# Proteome of low-density neutrophils from blood of G-CSF-treated human donors [1-295 of 3246]

Healthy donors received granulocyte colony-stimulating factor (G-CSF), which mobilises neutrophils, including immature forms, from the bone marrow into the blood. Low-density neutrophils co-sediment with mononuclear cells on a density gradient; they were collected from that layer and purified to high purity by bead enrichment or sorting.

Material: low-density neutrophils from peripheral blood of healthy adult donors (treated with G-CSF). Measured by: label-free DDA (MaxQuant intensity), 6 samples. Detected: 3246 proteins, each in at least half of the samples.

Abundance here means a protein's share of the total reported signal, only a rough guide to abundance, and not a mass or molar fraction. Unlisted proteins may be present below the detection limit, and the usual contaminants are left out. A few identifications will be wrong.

MPO, Myeloperoxidase [P05164]: 27000 ppm
ACTG1, Actin, cytoplasmic 2 [P63261]: 17000 ppm
PKM, Pyruvate kinase PKM [P14618]: 13000 ppm
MYH9, Myosin-9 [P35579]: 13000 ppm
LCP1, Plastin-2 [P13796]: 12000 ppm
P4HB, Protein disulfide-isomerase [P07237]: 11000 ppm
CTSG, Cathepsin G [P08311]: 10000 ppm
HSP90B1, Endoplasmin [P14625]: 9600 ppm
ENO1, Alpha-enolase [P06733]: 9100 ppm
LDHA, L-lactate dehydrogenase A chain [P00338]: 9100 ppm
GAPDH, Glyceraldehyde-3-phosphate dehydrogenase [P04406]: 8500 ppm
VIM, Vimentin [P08670]: 8000 ppm
S100A9, Protein S100-A9 [P06702]: 7800 ppm
S100A8, Protein S100-A8 [P05109]: 7700 ppm
SERPINB1, Leukocyte elastase inhibitor [P30740]: 7700 ppm
HSPA5, Endoplasmic reticulum chaperone BiP [P11021]: 7500 ppm
H4C1, Histone H4 [P62805]: 7300 ppm
HSP90AB1, Heat shock protein HSP 90-beta [P08238]: 7300 ppm
PRTN3, Myeloblastin [P24158]: 7100 ppm
FLNA, Filamin-A [P21333]: 7000 ppm
LTF, Lactotransferrin [P02788]: 6900 ppm
ACTN1, Alpha-actinin-1 [P12814]: 6900 ppm
PGK1, Phosphoglycerate kinase 1 [P00558]: 6700 ppm
CFL1, Cofilin-1 [P23528]: 6500 ppm
PGD, 6-phosphogluconate dehydrogenase, decarboxylating [P52209]: 6400 ppm
ANXA3, Annexin A3 [P12429]: 6400 ppm
ELANE, Neutrophil elastase [P08246]: 6400 ppm
EEF1A1/EEF1A1P5, Elongation factor 1-alpha 1 [P68104]: 6300 ppm
H1-2, Histone H1.2 [P16403]: 6300 ppm
TUBB4B, Tubulin beta-4B chain [P68371]: 6100 ppm
MNDA, Myeloid cell nuclear differentiation antigen [P41218]: 6000 ppm
ANXA1, Annexin A1 [P04083]: 5700 ppm
GPI, Glucose-6-phosphate isomerase [P06744]: 5700 ppm
HSPA8, Heat shock cognate 71 kDa protein [P11142]: 5600 ppm
CAT, Catalase [P04040]: 5400 ppm
TUBA1B, Tubulin alpha-1B chain [P68363]: 5200 ppm
ANXA6, Annexin A6 [P08133]: 5000 ppm
CALR, Calreticulin [P27797]: 4800 ppm
H2BC13/H2BC14/H2BC15/…, Histone H2B type 1-L [Q99880]: 4700 ppm
PFN1, Profilin-1 [P07737]: 4600 ppm
ARHGDIB, Rho GDP-dissociation inhibitor 2 [P52566]: 4600 ppm
MSN, Moesin [P26038]: 4500 ppm
TLN1, Talin-1 [Q9Y490]: 4500 ppm
H1-5, Histone H1.5 [P16401]: 4500 ppm
PDIA3, Protein disulfide-isomerase A3 [P30101]: 4300 ppm
GSN, Gelsolin [P06396]: 4300 ppm
YWHAZ, 14-3-3 protein zeta/delta [P63104]: 4200 ppm
EEF2, Elongation factor 2 [P13639]: 4200 ppm
PPIA, Peptidyl-prolyl cis-trans isomerase A [P62937]: 4200 ppm
HNRNPA2B1, Heterogeneous nuclear ribonucleoproteins A2/B1 [P22626]: 4000 ppm
TKT, Transketolase [P29401]: 3900 ppm
ALDOA, Fructose-bisphosphate aldolase A [P04075]: 3800 ppm
CORO1A, Coronin-1A [P31146]: 3800 ppm
TALDO1, Transaldolase [P37837]: 3800 ppm
DEFA3/DEFA1, Neutrophil defensin 3 [P59666]: 3400 ppm
CANX, Calnexin [P27824]: 3200 ppm
CLTC, Clathrin heavy chain 1 [Q00610]: 3200 ppm
SPTAN1, Spectrin alpha chain, non-erythrocytic 1 [Q13813]: 3200 ppm
PPIB, Peptidyl-prolyl cis-trans isomerase B [P23284]: 3000 ppm
CAP1, Adenylyl cyclase-associated protein 1 [Q01518]: 3000 ppm
ATP5F1B, ATP synthase F(1) complex subunit beta, mitochondrial [P06576]: 2900 ppm
SPTBN1, Spectrin beta chain, non-erythrocytic 1 [Q01082]: 2900 ppm
OLFM4, Olfactomedin-4 [Q6UX06]: 2800 ppm
RAC2, Ras-related C3 botulinum toxin substrate 2 [P15153]: 2700 ppm
IQGAP1, Ras GTPase-activating-like protein IQGAP1 [P46940]: 2700 ppm
BPI, Bactericidal permeability-increasing protein [P17213]: 2600 ppm
LMNB1, Lamin-B1 [P20700]: 2600 ppm
ACTN4, Alpha-actinin-4 [O43707]: 2600 ppm
H3-7, Histone H3-7 [Q5TEC6]: 2600 ppm
EIF4A1, Eukaryotic initiation factor 4A-I [P60842]: 2600 ppm
TMSB4X, Thymosin beta-4 [P62328]: 2600 ppm
HNRNPK, Heterogeneous nuclear ribonucleoprotein K [P61978]: 2600 ppm
TPI1, Triosephosphate isomerase [P60174]: 2600 ppm
NCL, Nucleolin [P19338]: 2400 ppm
PRKDC, DNA-dependent protein kinase catalytic subunit [P78527]: 2400 ppm
ACTR3, Actin-related protein 3 [P61158]: 2400 ppm
GCA, Grancalcin [P28676]: 2400 ppm
LCN2, Neutrophil gelatinase-associated lipocalin [P80188]: 2300 ppm
HSP90AA1, Heat shock protein HSP 90-alpha [P07900]: 2300 ppm
STOM, Stomatin [P27105]: 2300 ppm
GDI2, Rab GDP dissociation inhibitor beta [P50395]: 2200 ppm
HSPD1, 60 kDa heat shock protein, mitochondrial [P10809]: 2200 ppm
PDIA4, Protein disulfide-isomerase A4 [P13667]: 2200 ppm
HSPA1B/HSPA1A, Heat shock 70 kDa protein 1B [P0DMV9]: 2200 ppm
ATP5F1A, ATP synthase F(1) complex subunit alpha, mitochondrial [P25705]: 2200 ppm
ARPC2, Actin-related protein 2/3 complex subunit 2 [O15144]: 2100 ppm
G6PD, Glucose-6-phosphate 1-dehydrogenase [P11413]: 2100 ppm
PNP, Purine nucleoside phosphorylase [P00491]: 2100 ppm
TPM3, Tropomyosin alpha-3 chain [P06753]: 2000 ppm
MYL6, Myosin light polypeptide 6 [P60660]: 2000 ppm
VCL, Vinculin [P18206]: 1900 ppm
GANAB, Neutral alpha-glucosidase AB [Q14697]: 1900 ppm
IDH2, Isocitrate dehydrogenase [NADP], mitochondrial [P48735]: 1900 ppm
RAN, GTP-binding nuclear protein Ran [P62826]: 1800 ppm
LYZ, Lysozyme C [P61626]: 1800 ppm
RACK1, Small ribosomal subunit protein RACK1 [P63244]: 1800 ppm
PTPN6, Tyrosine-protein phosphatase non-receptor type 6 [P29350]: 1700 ppm
VCP, Transitional endoplasmic reticulum ATPase [P55072]: 1700 ppm
MDH2, Malate dehydrogenase, mitochondrial [P40926]: 1700 ppm
HMGB2, High mobility group protein B2 [P26583]: 1700 ppm
CTSD, Cathepsin D [P07339]: 1700 ppm
HNRNPU, Heterogeneous nuclear ribonucleoprotein U [Q00839]: 1700 ppm
EEF1G, Elongation factor 1-gamma [P26641]: 1700 ppm
ITGB2, Integrin beta-2 [P05107]: 1700 ppm
HSPA9, Stress-70 protein, mitochondrial [P38646]: 1600 ppm
FERMT3, Fermitin family homolog 3 [Q86UX7]: 1600 ppm
RPN1, Dolichyl-diphosphooligosaccharide--protein glycosyltransferase subunit 1 [P04843]: 1600 ppm
XRCC6, X-ray repair cross-complementing protein 6 [P12956]: 1600 ppm
RPS3, Small ribosomal subunit protein uS3 [P23396]: 1600 ppm
TUBB, Tubulin beta chain [P07437]: 1600 ppm
HK3, Hexokinase-3 [P52790]: 1600 ppm
GSTP1, Glutathione S-transferase P [P09211]: 1600 ppm
LTA4H, Leukotriene A-4 hydrolase [P09960]: 1600 ppm
H2BC21/H2BC3/H2BC17/…, Histone H2B type 2-E [Q16778]: 1600 ppm
UBA1, Ubiquitin-like modifier-activating enzyme 1 [P22314]: 1600 ppm
PDIA6, Protein disulfide-isomerase A6 [Q15084]: 1600 ppm
RPS27A, Ubiquitin-ribosomal protein eS31 fusion protein [P62979]: 1600 ppm
TAGLN2, Transgelin-2 [P37802]: 1600 ppm
SND1, Staphylococcal nuclease domain-containing protein 1 [Q7KZF4]: 1600 ppm
NME2, Nucleoside diphosphate kinase B [P22392]: 1600 ppm
MYL12A/MYL12B/MYL9, Myosin regulatory light chain 12A [P19105]: 1600 ppm
HMGB1, High mobility group protein B1 [P09429]: 1500 ppm
DDX39B, Spliceosome RNA helicase DDX39B [Q13838]: 1500 ppm
AZU1, Azurocidin [P20160]: 1500 ppm
NPM1, Nucleophosmin [P06748]: 1500 ppm
APMAP, Adipocyte plasma membrane-associated protein [Q9HDC9]: 1500 ppm
HYOU1, Hypoxia up-regulated protein 1 [Q9Y4L1]: 1500 ppm
SLC25A5, ADP/ATP translocase 2 [P05141]: 1500 ppm
PABPC1, Polyadenylate-binding protein 1 [P11940]: 1500 ppm
LDHB, L-lactate dehydrogenase B chain [P07195]: 1500 ppm
CPNE3, Copine-3 [O75131]: 1400 ppm
ARPC1B, Actin-related protein 2/3 complex subunit 1B [O15143]: 1400 ppm
HNRNPD, Heterogeneous nuclear ribonucleoprotein D0 [Q14103]: 1400 ppm
RPL4, Large ribosomal subunit protein uL4 [P36578]: 1400 ppm
XRCC5, X-ray repair cross-complementing protein 5 [P13010]: 1400 ppm
RNH1, Ribonuclease inhibitor [P13489]: 1400 ppm
HNRNPC, Heterogeneous nuclear ribonucleoproteins C1/C2 [P07910]: 1400 ppm
CLIC1, Chloride intracellular channel protein 1 [O00299]: 1300 ppm
PGAM1, Phosphoglycerate mutase 1 [P18669]: 1300 ppm
RNASE3, Eosinophil cationic protein [P12724]: 1300 ppm
GNAI2, Guanine nucleotide-binding protein G(i) subunit alpha-2 [P04899]: 1300 ppm
PYGL, Glycogen phosphorylase, liver form [P06737]: 1300 ppm
DDX17, Probable ATP-dependent RNA helicase DDX17 [Q92841]: 1300 ppm
HNRNPM, Heterogeneous nuclear ribonucleoprotein M [P52272]: 1300 ppm
HNRNPA1/HNRNPA1L2, Heterogeneous nuclear ribonucleoprotein A1 [P09651]: 1300 ppm
DYNC1H1, Cytoplasmic dynein 1 heavy chain 1 [Q14204]: 1300 ppm
KPNB1, Importin subunit beta-1 [Q14974]: 1300 ppm
WDR1, WD repeat-containing protein 1 [O75083]: 1300 ppm
HNRNPA3, Heterogeneous nuclear ribonucleoprotein A3 [P51991]: 1300 ppm
H3C15, Histone H3.2 [Q71DI3]: 1300 ppm
ANXA11, Annexin A11 [P50995]: 1300 ppm
MVP, Major vault protein [Q14764]: 1300 ppm
FASN, Fatty acid synthase [P49327]: 1300 ppm
HP/HPR, Haptoglobin [P00738]: 1300 ppm
YWHAE, 14-3-3 protein epsilon [P62258]: 1300 ppm
CALM2, Calmodulin [E7EMB3]: 1300 ppm
CCT8, T-complex protein 1 subunit theta [P50990]: 1200 ppm
SFPQ, Splicing factor, proline- and glutamine-rich [P23246]: 1200 ppm
H1-4, Histone H1.4 [P10412]: 1200 ppm, detected in 5 of 6
DHX9, ATP-dependent RNA helicase A [Q08211]: 1200 ppm
MMP8, Neutrophil collagenase [P22894]: 1200 ppm
RPSA, Small ribosomal subunit protein uS2 [P08865]: 1200 ppm
ACTR2, Actin-related protein 2 [P61160]: 1200 ppm
PRKCSH, Glucosidase 2 subunit beta [P14314]: 1200 ppm
ITGAM, Integrin alpha-M [P11215]: 1200 ppm
RPS8, Small ribosomal subunit protein eS8 [P62241]: 1200 ppm
GSTO1, Glutathione S-transferase omega-1 [P78417]: 1100 ppm
CAPZB, F-actin-capping protein subunit beta [P47756]: 1100 ppm
RPS4X, Small ribosomal subunit protein eS4, X isoform [P62701]: 1100 ppm
SERPINB10, Serpin B10 [P48595]: 1100 ppm
DYSF, Dysferlin [O75923]: 1100 ppm
RAB7A, Ras-related protein Rab-7a [P51149]: 1100 ppm
FTL, Ferritin light chain [P02792]: 1100 ppm
RPS18, Small ribosomal subunit protein uS13 [P62269]: 1100 ppm
RPL7, Large ribosomal subunit protein uL30 [P18124]: 1100 ppm
CAPZA1, F-actin-capping protein subunit alpha-1 [P52907]: 1100 ppm
TXN, Thioredoxin [P10599]: 1100 ppm
RPL6, Large ribosomal subunit protein eL6 [Q02878]: 1100 ppm
COPA, Coatomer subunit alpha [P53621]: 1100 ppm
PRDX6, Peroxiredoxin-6 [P30041]: 1100 ppm
AHCY, Adenosylhomocysteinase [P23526]: 1100 ppm
RPN2, Dolichyl-diphosphooligosaccharide--protein glycosyltransferase subunit 2 [P04844]: 1000 ppm
APEX1, DNA repair nuclease/redox regulator APEX1 [P27695]: 1000 ppm
PTPRC, Receptor-type tyrosine-protein phosphatase C [P08575]: 1000 ppm
ERP29, Endoplasmic reticulum resident protein 29 [P30040]: 1000 ppm
CAPN1, Calpain-1 catalytic subunit [P07384]: 1000 ppm
HNRNPL, Heterogeneous nuclear ribonucleoprotein L [P14866]: 1000 ppm
UGP2, UTP--glucose-1-phosphate uridylyltransferase [Q16851]: 1000 ppm
ARPC4, Actin-related protein 2/3 complex subunit 4 [P59998]: 1000 ppm
ARF1, ADP-ribosylation factor 1 [P84077]: 990 ppm
SERPINA1, Alpha-1-antitrypsin [P01009]: 990 ppm
RPS9, Small ribosomal subunit protein uS4 [P46781]: 970 ppm
PCNA, Proliferating cell nuclear antigen [P12004]: 960 ppm
VAT1, Synaptic vesicle membrane protein VAT-1 homolog [Q99536]: 960 ppm
DNAJC13, DnaJ homolog subfamily C member 13 [O75165]: 960 ppm
PGM1, Phosphoglucomutase-1 [P36871]: 950 ppm
RPL15, Large ribosomal subunit protein eL15 [P61313]: 950 ppm
CCT3, T-complex protein 1 subunit gamma [P49368]: 940 ppm
H2AC6/H2AC25/H2AC4, Histone H2A type 1-C [Q93077]: 920 ppm
GMFG, Glia maturation factor gamma [O60234]: 920 ppm
YWHAH, 14-3-3 protein eta [Q04917]: 920 ppm
RPS2, Small ribosomal subunit protein uS5 [P15880]: 910 ppm
RPS3A, Small ribosomal subunit protein eS1 [P61247]: 910 ppm
TUFM, Elongation factor Tu, mitochondrial [P49411]: 900 ppm
TPP1, Tripeptidyl-peptidase 1 [O14773]: 900 ppm
ACLY, ATP-citrate synthase [P53396]: 900 ppm
RAP1B/RAP1BL, Ras-related protein Rap-1b [P61224]: 890 ppm
ANXA5, Annexin A5 [P08758]: 890 ppm
HADHA, Trifunctional enzyme subunit alpha, mitochondrial [P40939]: 880 ppm
PRDX5, Peroxiredoxin-5, mitochondrial [P30044]: 880 ppm
HSPA4, Heat shock 70 kDa protein 4 [P34932]: 880 ppm
PSAP, Prosaposin [P07602]: 880 ppm
CCT5, T-complex protein 1 subunit epsilon [P48643]: 880 ppm
RHOA/RHOC, Transforming protein RhoA [P61586]: 870 ppm
YWHAQ, 14-3-3 protein theta [P27348]: 870 ppm
RPLP0/RPLP0P6, Large ribosomal subunit protein uL10 [P05388]: 870 ppm
RPL3, Large ribosomal subunit protein uL3 [P39023]: 860 ppm
RAB1B/RAB1C, Ras-related protein Rab-1B [Q9H0U4]: 860 ppm
AK2, Adenylate kinase 2, mitochondrial [P54819]: 850 ppm
STAT3, Signal transducer and activator of transcription 3 [P40763]: 850 ppm
SET, Protein SET [Q01105]: 850 ppm
ILF3, Interleukin enhancer-binding factor 3 [Q12906]: 840 ppm
LRPPRC, Leucine-rich PPR motif-containing protein, mitochondrial [P42704]: 840 ppm
MACROH2A1, Core histone macro-H2A.1 [O75367]: 830 ppm
RPL7A, Large ribosomal subunit protein eL8 [P62424]: 830 ppm
RPL18, Large ribosomal subunit protein eL18 [Q07020]: 820 ppm
RPS16, Small ribosomal subunit protein uS9 [P62249]: 820 ppm
HDGF, Hepatoma-derived growth factor [P51858]: 820 ppm
MYO1F, Unconventional myosin-If [O00160]: 810 ppm
VASP, Vasodilator-stimulated phosphoprotein [P50552]: 810 ppm
DDX5, Probable ATP-dependent RNA helicase DDX5 [P17844]: 810 ppm
PCBP1, Poly(rC)-binding protein 1 [Q15365]: 810 ppm
PRPF8, Pre-mRNA-processing-splicing factor 8 [Q6P2Q9]: 810 ppm
GSS, Glutathione synthetase [P48637]: 800 ppm
PA2G4, Proliferation-associated protein 2G4 [Q9UQ80]: 800 ppm
RPLP2, Large ribosomal subunit protein P2 [P05387]: 800 ppm
SYK, Tyrosine-protein kinase SYK [P43405]: 800 ppm
RPL5, Large ribosomal subunit protein uL18 [P46777]: 800 ppm
YWHAB, 14-3-3 protein beta/alpha [P31946]: 800 ppm
NUMA1, Nuclear mitotic apparatus protein 1 [Q14980]: 800 ppm
ARPC3, Actin-related protein 2/3 complex subunit 3 [O15145]: 790 ppm
ANP32A, Acidic leucine-rich nuclear phosphoprotein 32 family member A [P39687]: 790 ppm
TCP1, T-complex protein 1 subunit alpha [P17987]: 780 ppm
HNRNPH1, Heterogeneous nuclear ribonucleoprotein H [P31943]: 780 ppm
ACSL1, Long-chain-fatty-acid--CoA ligase 1 [P33121]: 780 ppm
HIVEP3, Transcription factor HIVEP3 [Q5T1R4]: 780 ppm, detected in 4 of 6
RAB27A, Ras-related protein Rab-27A [P51159]: 780 ppm
STIP1, Stress-induced-phosphoprotein 1 [P31948]: 780 ppm
RRBP1, Ribosome-binding protein 1 [Q9P2E9]: 780 ppm
CYBB, NADPH oxidase 2 [P04839]: 770 ppm
RPS12, Small ribosomal subunit protein eS12 [P25398]: 770 ppm
SRSF1, Serine/arginine-rich splicing factor 1 [Q07955]: 760 ppm
UGGT1, UDP-glucose:glycoprotein glucosyltransferase 1 [Q9NYU2]: 760 ppm
CS, Citrate synthase, mitochondrial [O75390]: 750 ppm
EFHD2, EF-hand domain-containing protein D2 [Q96C19]: 750 ppm
PLIN3, Perilipin-3 [O60664]: 750 ppm
RPL10A, Large ribosomal subunit protein uL1 [P62906]: 750 ppm
PADI4, Protein-arginine deiminase type-4 [Q9UM07]: 740 ppm
CNN2, Calponin-2 [Q99439]: 740 ppm
MIF, Macrophage migration inhibitory factor [P14174]: 740 ppm
TRIP11, Thyroid receptor-interacting protein 11 [Q15643]: 740 ppm
YARS1, Tyrosine--tRNA ligase, cytoplasmic [P54577]: 740 ppm
SNRNP200, U5 small nuclear ribonucleoprotein 200 kDa helicase [O75643]: 740 ppm
CBX3, Chromobox protein homolog 3 [Q13185]: 740 ppm
PARK7, Parkinson disease protein 7 [Q99497]: 730 ppm
PPP1CA, Serine/threonine-protein phosphatase PP1-alpha catalytic subunit [P62136]: 730 ppm
CCT4, T-complex protein 1 subunit delta [P50991]: 730 ppm
RNPEP, Aminopeptidase B [Q9H4A4]: 730 ppm
TARS1, Threonine--tRNA ligase 1, cytoplasmic [P26639]: 720 ppm
EPRS1, Bifunctional glutamate/proline--tRNA ligase [P07814]: 720 ppm
SQOR, Sulfide:quinone oxidoreductase, mitochondrial [Q9Y6N5]: 710 ppm
CCT6A, T-complex protein 1 subunit zeta [P40227]: 710 ppm
EEF1D, Elongation factor 1-delta [P29692]: 710 ppm
MDH1, Malate dehydrogenase, cytoplasmic [P40925]: 710 ppm
PSME1, Proteasome activator complex subunit 1 [Q06323]: 710 ppm
HNRNPA0, Heterogeneous nuclear ribonucleoprotein A0 [Q13151]: 710 ppm
MCM6, DNA replication licensing factor MCM6 [Q14566]: 710 ppm
EIF3B, Eukaryotic translation initiation factor 3 subunit B [P55884]: 700 ppm
ZYX, Zyxin [Q15942]: 700 ppm
RPL36, Large ribosomal subunit protein eL36 [Q9Y3U8]: 700 ppm
PDCD6IP, Programmed cell death 6-interacting protein [Q8WUM4]: 690 ppm
RPS7, Small ribosomal subunit protein eS7 [P62081]: 690 ppm
COPB2, Coatomer subunit beta' [P35606]: 690 ppm
BASP1, Brain acid soluble protein 1 [P80723]: 690 ppm
EHD1, EH domain-containing protein 1 [Q9H4M9]: 680 ppm
LRRC59, Leucine-rich repeat-containing protein 59 [Q96AG4]: 680 ppm
DOCK2, Dedicator of cytokinesis protein 2 [Q92608]: 670 ppm
FLII, Protein flightless-1 homolog [Q13045]: 670 ppm
PPA1, Inorganic pyrophosphatase [Q15181]: 670 ppm
S100A11, Protein S100-A11 [P31949]: 670 ppm
VDAC1, Non-selective voltage-gated ion channel VDAC1 [P21796]: 660 ppm
ANXA4, Annexin A4 [P09525]: 660 ppm
FLOT1, Flotillin-1 [O75955]: 650 ppm
VPS35, Vacuolar protein sorting-associated protein 35 [Q96QK1]: 640 ppm
TOP2B, DNA topoisomerase 2-beta [Q02880]: 640 ppm

Myeloperoxidase, an azurophil granule enzyme made early in neutrophil development, tops the list. Endoplasmic reticulum chaperones (protein disulfide-isomerase, endoplasmin, BiP, calreticulin) and elongation factors rank high, which fits cells that are still actively making protein.